Glycine max GLYMA_07G225500 (Uncharacterized protein)

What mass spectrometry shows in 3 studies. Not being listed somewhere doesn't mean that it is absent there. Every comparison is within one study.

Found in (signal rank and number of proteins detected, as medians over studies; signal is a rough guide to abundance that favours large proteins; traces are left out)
* leaf; rank 1800 of 7200 (1 study)
* seed; rank 1800 of 3500 (1 study)
* root; rank 2700 of 5500 (1 study)